## TGGT1_309560, Nmda receptor glutamate-binding chain, Toxoplasma gondii

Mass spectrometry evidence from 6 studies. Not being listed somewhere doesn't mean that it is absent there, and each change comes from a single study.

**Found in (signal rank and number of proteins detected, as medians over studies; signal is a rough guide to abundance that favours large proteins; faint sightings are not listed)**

- tachyzoites	no. 710 of 4400 (3 studies, 640 to 2600)
- cultured cells	no. 770 of 2600 (1 study)

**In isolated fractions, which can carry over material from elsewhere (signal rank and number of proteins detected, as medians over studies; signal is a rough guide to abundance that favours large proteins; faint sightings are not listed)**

- tachyzoites, cytoskeleton	no. 160 of 980 (1 study)

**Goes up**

- cultured human cells; Toxoplasma gondii infection vs uninfected: quantified only in infected (n=6)